## SHBG Sex hormone-binding globulin in Oryctolagus cuniculus

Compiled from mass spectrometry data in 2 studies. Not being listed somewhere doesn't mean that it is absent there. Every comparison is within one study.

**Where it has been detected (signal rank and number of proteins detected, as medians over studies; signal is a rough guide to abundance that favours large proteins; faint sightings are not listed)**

- liver | #620 of 1100 (1 study)

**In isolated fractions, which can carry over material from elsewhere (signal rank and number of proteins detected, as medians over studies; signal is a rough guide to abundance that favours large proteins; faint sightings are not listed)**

- blood serum, depleted of abundant proteins (Oryctolagus cuniculus with Schistosoma japonicum) | #60 of 280 (1 study)
- blood serum, depleted of abundant proteins | #64 of 310 (1 study)